Homo sapiens KCNC1 (Voltage-gated potassium channel KCNC1)

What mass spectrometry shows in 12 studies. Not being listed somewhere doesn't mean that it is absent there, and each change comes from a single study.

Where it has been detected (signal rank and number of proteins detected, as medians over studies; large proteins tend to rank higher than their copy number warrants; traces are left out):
cerebellum — rank 1600 of 3700 (4 studies, 1400 to 1800)
cerebral cortex — rank 2500 of 5500 (3 studies, 2500 to 2900)
occipital cortex — rank 2100 of 3800 (1 study)
temporal cortex — rank 2500 of 4300 (1 study)
white matter — rank 4700 of 6900 (1 study)
prefrontal cortex — rank 5900 of 8500 (1 study)

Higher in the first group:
cerebral amyloid angiopathy vs non-demented controls (Braak 0-3), in frontal cortex tissue homogenates from human donors: 1.6× (n=5)
day 2 vs day 0 of neuronal differentiation, in H9 human embryonic stem cells differentiating into induced neurons by NGN2 induction: 1.5× (n=2)
day 4 vs day 0 of neuronal differentiation, in H9 human embryonic stem cells differentiating into induced neurons by NGN2 induction: 2× (n=2)
day 6 vs day 0 of neuronal differentiation, in H9 human embryonic stem cells differentiating into induced neurons by NGN2 induction: 4× (n=2)
day 8 vs day 0 of neuronal differentiation, in H9 human embryonic stem cells differentiating into induced neurons by NGN2 induction: 4.8× (n=2); this study has 2 more such comparisons

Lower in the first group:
iPSC 201B7 vs parental dermal fibroblasts, in human induced pluripotent stem cells 201B7 vs human dermal fibroblasts HDF1388 in culture: quantified only in Fibroblasts (n=3)